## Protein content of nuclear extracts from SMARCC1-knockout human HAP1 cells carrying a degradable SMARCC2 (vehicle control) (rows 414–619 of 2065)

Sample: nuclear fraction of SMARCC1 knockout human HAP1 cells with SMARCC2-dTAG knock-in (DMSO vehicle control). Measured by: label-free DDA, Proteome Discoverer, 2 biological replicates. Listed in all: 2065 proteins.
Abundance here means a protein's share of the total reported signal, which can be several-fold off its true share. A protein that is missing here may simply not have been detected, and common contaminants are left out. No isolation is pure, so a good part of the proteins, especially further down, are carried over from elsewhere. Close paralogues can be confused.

| symbol | accession | name | amount (%) |
| --- | --- | --- | --- |
| SUPT5H | O00267 | Transcription elongation factor SPT5 | 0.041 |
| THOC1 | Q96FV9 | THO complex subunit 1 | 0.04 |
| RPL31 | P62899 | Large ribosomal subunit protein eL31 | 0.04 |
| DAZAP1 | Q96EP5 | DAZ-associated protein 1 | 0.04 |
| BCAS2 | O75934 | Pre-mRNA-splicing factor SPF27 | 0.04 |
| RPL36 | Q9Y3U8 | Large ribosomal subunit protein eL36 | 0.04 |
| PA2G4 | Q9UQ80 | Proliferation-associated protein 2G4 | 0.04 |
| YTHDC1 | Q96MU7 | YTH domain-containing protein 1 | 0.04 |
| PPP1CC | P36873 | Serine/threonine-protein phosphatase PP1-gamma catalytic subunit | 0.04 |
| SNW1 | Q13573 | SNW domain-containing protein 1 | 0.04 |
| RPS15A | P62244 | Small ribosomal subunit protein uS8 | 0.04 |
| NOL10 | Q9BSC4 | Nucleolar protein 10 | 0.04 |
| BRD4 | O60885 | Bromodomain-containing protein 4 | 0.04 |
| PGAM5 | Q96HS1 | Serine/threonine-protein phosphatase PGAM5, mitochondrial | 0.039 |
| HMMR | O75330 | Hyaluronan mediated motility receptor | 0.039 |
| RPL14 | P50914 | Large ribosomal subunit protein eL14 | 0.039 |
| CANX | P27824 | Calnexin | 0.039 |
| RPL9 | P32969 | Large ribosomal subunit protein uL6 | 0.039 |
| RRP1 | P56182 | Ribosomal RNA processing protein 1 homolog A | 0.038 |
| LAS1L | Q9Y4W2 | Ribosomal biogenesis protein LAS1L | 0.038 |
| EIF2S2 | P20042 | Eukaryotic translation initiation factor 2 subunit 2 | 0.038 |
| NCOA5 | Q9HCD5 | Nuclear receptor coactivator 5 | 0.038 |
| RPL28 | P46779 | Large ribosomal subunit protein eL28 | 0.038 |
| RPL21 | P46778 | Large ribosomal subunit protein eL21 | 0.038 |
| RPL23 | P62829 | Large ribosomal subunit protein uL14 | 0.038 |
| RPS9 | P46781 | Small ribosomal subunit protein uS4 | 0.038 |
| MTDH | Q86UE4 | Protein LYRIC | 0.037 |
| RBM26 | Q5T8P6 | RNA-binding protein 26 | 0.037 |
| AFDN | P55196 | Afadin | 0.037 |
| RPN2 | P04844 | Dolichyl-diphosphooligosaccharide--protein glycosyltransferase subunit 2 | 0.037 |
| ATP5F1D | P30049 | ATP synthase F(1) complex subunit delta, mitochondrial | 0.037 |
| DDX42 | Q86XP3 | ATP-dependent RNA helicase DDX42 | 0.037 |
| NIP7 | Q9Y221 | 60S ribosome subunit biogenesis protein NIP7 homolog | 0.037 |
| MACF1 | Q9UPN3 | Microtubule-actin cross-linking factor 1, isoforms 1/2/3/4/5 | 0.036 |
| EXOSC9 | Q06265 | Exosome complex component RRP45 | 0.036 |
| RBBP4 | Q09028 | Histone-binding protein RBBP4 | 0.036 |
| ALDH18A1 | P54886 | Delta-1-pyrroline-5-carboxylate synthase | 0.036 |
| WDR5 | P61964 | WD repeat-containing protein 5 | 0.036 |
| PRPF31 | Q8WWY3 | U4/U6 small nuclear ribonucleoprotein Prp31 | 0.036 |
| COX4I1 | P13073 | Cytochrome c oxidase subunit 4 isoform 1, mitochondrial | 0.036 |
| RPL26 | P61254 | Large ribosomal subunit protein uL24 | 0.036 |
| DDX49 | Q9Y6V7 | Probable ATP-dependent RNA helicase DDX49 | 0.036 |
| PURB | Q96QR8 | Transcriptional regulator protein Pur-beta | 0.036 |
| RPS11 | P62280 | Small ribosomal subunit protein uS17 | 0.036 |
| DDX52 | Q9Y2R4 | Probable ATP-dependent RNA helicase DDX52 | 0.036 |
| TEX10 | Q9NXF1 | Testis-expressed protein 10 | 0.036 |
| HNRNPH2 | P55795 | Heterogeneous nuclear ribonucleoprotein H2 | 0.036 |
| PDHB | P11177 | Pyruvate dehydrogenase E1 component subunit beta, mitochondrial | 0.035 |
| SNRPB2 | P08579 | U2 small nuclear ribonucleoprotein B'' | 0.035 |
| RBBP6 | Q7Z6E9 | E3 ubiquitin-protein ligase RBBP6 | 0.035 |
| POP1 | Q99575 | Ribonucleases P/MRP protein subunit POP1 | 0.035 |
| URB1 | O60287 | Nucleolar pre-ribosomal-associated protein 1 | 0.035 |
| BAZ1A | Q9NRL2 | Bromodomain adjacent to zinc finger domain protein 1A | 0.035 |
| ABCF1 | Q8NE71 | ATP-binding cassette sub-family F member 1 | 0.035 |
| UTP20 | O75691 | Small subunit processome component 20 homolog | 0.035 |
| KDM1A | O60341 | Lysine-specific histone demethylase 1A | 0.035 |
| CPSF2 | Q9P2I0 | Cleavage and polyadenylation specificity factor subunit 2 | 0.035 |
| ZNF207 | O43670 | BUB3-interacting and GLEBS motif-containing protein ZNF207 | 0.035 |
| USP7 | Q93009 | Ubiquitin carboxyl-terminal hydrolase 7 | 0.035 |
| THOC5 | Q13769 | THO complex subunit 5 | 0.034 |
| TPM4 | P67936 | Tropomyosin alpha-4 chain | 0.034 |
| NDUFS1 | P28331 | NADH-ubiquinone oxidoreductase 75 kDa subunit, mitochondrial | 0.034 |
| NUDT21 | O43809 | Cleavage and polyadenylation specificity factor subunit 5 | 0.034 |
| HSP90AA1 | P07900 | Heat shock protein HSP 90-alpha | 0.034 |
| ACTR3 | P61158 | Actin-related protein 3 | 0.034 |
| DCTN1 | Q14203 | Dynactin subunit 1 | 0.034 |
| SCAF11 | Q99590 | Protein SCAF11 | 0.034 |
| RPL38 | P63173 | Large ribosomal subunit protein eL38 | 0.034 |
| SRSF10 | O75494 | Serine/arginine-rich splicing factor 10 | 0.034 |
| DLD | P09622 | Dihydrolipoyl dehydrogenase, mitochondrial | 0.033 |
| FSCN1 | Q16658 | Fascin | 0.033 |
| DCTN2 | Q13561 | Dynactin subunit 2 | 0.033 |
| IMMT | Q16891 | MICOS complex subunit MIC60 | 0.033 |
| VIRMA | Q69YN4 | Protein virilizer homolog | 0.033 |
| EIF3A | Q14152 | Eukaryotic translation initiation factor 3 subunit A | 0.033 |
| RBM28 | Q9NW13 | RNA-binding protein 28 | 0.033 |
| EMD | P50402 | Emerin | 0.033 |
| MYO1B | O43795 | Unconventional myosin-Ib | 0.033 |
| TRIP12 | Q14669 | E3 ubiquitin-protein ligase TRIP12 | 0.033 |
| CSTF2 | P33240 | Cleavage stimulation factor subunit 2 | 0.032 |
| RPS6 | P62753 | Small ribosomal subunit protein eS6 | 0.032 |
| ACTR2 | P61160 | Actin-related protein 2 | 0.032 |
| DHX8 | Q14562 | ATP-dependent RNA helicase DHX8 | 0.032 |
| DIDO1 | Q9BTC0 | Death-inducer obliterator 1 | 0.032 |
| LETM1 | O95202 | Mitochondrial proton/calcium exchanger protein | 0.032 |
| KIF11 | P52732 | Kinesin-like protein KIF11 | 0.032 |
| EXOSC8 | Q96B26 | Exosome complex component RRP43 | 0.032 |
| PCBP2 | Q15366 | Poly(rC)-binding protein 2 | 0.032 |
| RPSA | P08865 | Small ribosomal subunit protein uS2 | 0.032 |
| CTNNBL1 | Q8WYA6 | Beta-catenin-like protein 1 | 0.032 |
| PLS1 | Q14651 | Plastin-1 | 0.032 |
| STOML2 | Q9UJZ1 | Stomatin-like protein 2, mitochondrial | 0.031 |
| BRD3 | Q15059 | Bromodomain-containing protein 3 | 0.031 |
| AQR | O60306 | RNA helicase aquarius | 0.031 |
| SSR4 | P51571 | Translocon-associated protein subunit delta | 0.031 |
| SF3A2 | Q15428 | Splicing factor 3A subunit 2 | 0.031 |
| FXR1 | P51114 | RNA-binding protein FXR1 | 0.031 |
| SRP9 | P49458 | Signal recognition particle 9 kDa protein | 0.031 |
| PYCR1 | P32322 | Pyrroline-5-carboxylate reductase 1, mitochondrial | 0.031 |
| CORO1A | P31146 | Coronin-1A | 0.031 |
| LUC7L3 | O95232 | Luc7-like protein 3 | 0.031 |
| HK1 | P19367 | Hexokinase-1 | 0.031 |
| SNRPE | P62304 | Small nuclear ribonucleoprotein E | 0.031 |
| GNL3 | Q9BVP2 | Guanine nucleotide-binding protein-like 3 | 0.03 |
| ATP1A1 | P05023 | Sodium/potassium-transporting ATPase subunit alpha-1 | 0.03 |
| POLRMT | O00411 | DNA-directed RNA polymerase, mitochondrial | 0.03 |
| DDX19A | Q9NUU7 | ATP-dependent RNA helicase DDX19A | 0.03 |
| ACAT1 | P24752 | Acetyl-CoA acetyltransferase, mitochondrial | 0.03 |
| PARP2 | Q9UGN5 | Poly [ADP-ribose] polymerase 2 | 0.03 |
| RBM3 | P98179 | RNA-binding protein 3 | 0.03 |
| TPM1 | P09493 | Tropomyosin alpha-1 chain | 0.03 |
| MAP7 | Q14244 | Ensconsin | 0.03 |
| EEF1G | P26641 | Elongation factor 1-gamma | 0.03 |
| POLR1G | O15446 | DNA-directed RNA polymerase I subunit RPA34 | 0.03 |
| CPSF3 | Q9UKF6 | Cleavage and polyadenylation specificity factor subunit 3 | 0.029 |
| DDX51 | Q8N8A6 | ATP-dependent RNA helicase DDX51 | 0.029 |
| RPS25 | P62851 | Small ribosomal subunit protein eS25 | 0.029 |
| ARPC2 | O15144 | Actin-related protein 2/3 complex subunit 2 | 0.029 |
| NCBP1 | Q09161 | Nuclear cap-binding protein subunit 1 | 0.029 |
| UQCRC2 | P22695 | Cytochrome b-c1 complex subunit 2, mitochondrial | 0.029 |
| PPAN | Q9NQ55 | Suppressor of SWI4 1 homolog | 0.029 |
| ANXA1 | P04083 | Annexin A1 | 0.029 |
| YWHAZ | P63104 | 14-3-3 protein zeta/delta | 0.029 |
| SET | Q01105 | Protein SET | 0.029 |
| ZC3H13 | Q5T200 | Zinc finger CCCH domain-containing protein 13 | 0.029 |
| PAK1IP1 | Q9NWT1 | p21-activated protein kinase-interacting protein 1 | 0.029 |
| SDHA | P31040 | Succinate dehydrogenase [ubiquinone] flavoprotein subunit, mitochondrial | 0.029 |
| ELOA | Q14241 | Elongin-A | 0.029 |
| CIRBP | Q14011 | Cold-inducible RNA-binding protein | 0.029 |
| LSM6 | P62312 | U6 snRNA-associated Sm-like protein LSm6 | 0.028 |
| ATP5MG | O75964 | ATP synthase F(0) complex subunit g, mitochondrial | 0.028 |
| EDF1 | O60869 | Endothelial differentiation-related factor 1 | 0.028 |
| RPS13 | P62277 | Small ribosomal subunit protein uS15 | 0.028 |
| CUSTOS | Q96C57 | Protein CUSTOS | 0.028 |
| CAPRIN1 | Q14444 | Caprin-1 | 0.028 |
| PPP1R10 | Q96QC0 | Serine/threonine-protein phosphatase 1 regulatory subunit 10 | 0.028 |
| SPAG5 | Q96R06 | Sperm-associated antigen 5 | 0.028 |
| SON | P18583 | Protein SON | 0.028 |
| RPS2 | P15880 | Small ribosomal subunit protein uS5 | 0.028 |
| NOC3L | Q8WTT2 | Nucleolar complex protein 3 homolog | 0.028 |
| ZNF512 | Q96ME7 | Zinc finger protein 512 | 0.028 |
| CFL1 | P23528 | Cofilin-1 | 0.027 |
| MARCKSL1 | P49006 | MARCKS-related protein | 0.027 |
| PLEC | Q15149 | Plectin | 0.027 |
| NUP50 | Q9UKX7 | Nuclear pore complex protein Nup50 | 0.027 |
| PAFAH1B1 | P43034 | Platelet-activating factor acetylhydrolase IB subunit beta | 0.027 |
| RPL32 | P62910 | Large ribosomal subunit protein eL32 | 0.027 |
| ANAPC1 | Q9H1A4 | Anaphase-promoting complex subunit 1 | 0.027 |
| BASP1 | P80723 | Brain acid soluble protein 1 | 0.027 |
| PIMREG | Q9BSJ6 | Protein PIMREG | 0.027 |
| THOC6 | Q86W42 | THO complex subunit 6 | 0.027 |
| BRD2 | P25440 | Bromodomain-containing protein 2 | 0.027 |
| ACTR1A | P61163 | Alpha-centractin | 0.027 |
| HEATR1 | Q9H583 | HEAT repeat-containing protein 1 | 0.027 |
| MRPL12 | P52815 | Large ribosomal subunit protein bL12m | 0.026 |
| WDR1 | O75083 | WD repeat-containing protein 1 | 0.026 |
| RALY | Q9UKM9 | RNA-binding protein Raly | 0.026 |
| HTATSF1 | O43719 | 17S U2 SnRNP complex component HTATSF1 | 0.026 |
| FAM98B | Q52LJ0 | Protein FAM98B | 0.026 |
| CCAR2 | Q8N163 | Cell cycle and apoptosis regulator protein 2 | 0.026 |
| UQCRC1 | P31930 | Cytochrome b-c1 complex subunit 1, mitochondrial | 0.026 |
| URB2 | Q14146 | Unhealthy ribosome biogenesis protein 2 homolog | 0.026 |
| FUBP1 | Q96AE4 | Far upstream element-binding protein 1 | 0.026 |
| PPP1CB | P62140 | Serine/threonine-protein phosphatase PP1-beta catalytic subunit | 0.026 |
| TAF15 | Q92804 | TATA-binding protein-associated factor 2N | 0.026 |
| PES1 | O00541 | Pescadillo homolog | 0.026 |
| CDKN2AIP | Q9NXV6 | CDKN2A-interacting protein | 0.026 |
| PPP1CA | P62136 | Serine/threonine-protein phosphatase PP1-alpha catalytic subunit | 0.026 |
| LRRC59 | Q96AG4 | Leucine-rich repeat-containing protein 59 | 0.026 |
| SELENOH | Q8IZQ5 | Selenoprotein H | 0.025 |
| RRP7A | Q9Y3A4 | Ribosomal RNA-processing protein 7 homolog A | 0.025 |
| RPL19 | P84098 | Large ribosomal subunit protein eL19 | 0.025 |
| RNMT | O43148 | mRNA cap guanine-N(7) methyltransferase | 0.025 |
| ARPC4 | P59998 | Actin-related protein 2/3 complex subunit 4 | 0.025 |
| CCNB1 | P14635 | G2/mitotic-specific cyclin-B1 | 0.025 |
| CBX3 | Q13185 | Chromobox protein homolog 3 | 0.025 |
| EEF2 | P13639 | Elongation factor 2 | 0.025 |
| ZNF281 | Q9Y2X9 | Zinc finger protein 281 | 0.025 |
| SRBD1 | Q8N5C6 | S1 RNA-binding domain-containing protein 1 | 0.025 |
| PHF5A | Q7RTV0 | PHD finger-like domain-containing protein 5A | 0.025 |
| PPP2R1A | P30153 | Serine/threonine-protein phosphatase 2A 65 kDa regulatory subunit A alpha isoform | 0.025 |
| TBL3 | Q12788 | Transducin beta-like protein 3 | 0.025 |
| RPL27A | P46776 | Large ribosomal subunit protein uL15 | 0.025 |
| REXO4 | Q9GZR2 | RNA exonuclease 4 | 0.025 |
| ZC3H14 | Q6PJT7 | Zinc finger CCCH domain-containing protein 14 | 0.024 |
| UHRF1 | Q96T88 | E3 ubiquitin-protein ligase UHRF1 | 0.024 |
| FKBP3 | Q00688 | Peptidyl-prolyl cis-trans isomerase FKBP3 | 0.024 |
| ACTN1 | P12814 | Alpha-actinin-1 | 0.024 |
| FAU | P62861 | Ubiquitin-like FUBI-ribosomal protein eS30 fusion protein | 0.024 |
| CSNK2A1 | P68400 | Casein kinase II subunit alpha | 0.024 |
| RANGAP1 | P46060 | Ran GTPase-activating protein 1 | 0.024 |
| XRCC1 | P18887 | DNA repair protein XRCC1 | 0.024 |
| GOLGB1 | Q14789 | Golgin subfamily B member 1 | 0.024 |
| RTRAF | Q9Y224 | RNA transcription, translation and transport factor protein | 0.024 |
| NKAP | Q8N5F7 | NF-kappa-B-activating protein | 0.024 |
| IKBIP | Q70UQ0 | Inhibitor of nuclear factor kappa-B kinase-interacting protein | 0.024 |
| RPS20 | P60866 | Small ribosomal subunit protein uS10 | 0.024 |
| CPSF7 | Q8N684 | Cleavage and polyadenylation specificity factor subunit 7 | 0.024 |
| RBM4 | Q9BWF3 | RNA-binding protein 4 | 0.024 |
| CCT3 | P49368 | T-complex protein 1 subunit gamma | 0.023 |
| RBM6 | P78332 | RNA-binding protein 6 | 0.023 |
| YBX1 | P67809 | Y-box-binding protein 1 | 0.023 |
| FIP1L1 | Q6UN15 | Pre-mRNA 3'-end-processing factor FIP1 | 0.023 |
| MAP7D3 | Q8IWC1 | MAP7 domain-containing protein 3 | 0.023 |
| RPL24 | P83731 | Large ribosomal subunit protein eL24 | 0.023 |
| ATP5PF | P18859 | ATP synthase peripheral stalk subunit F6, mitochondrial | 0.023 |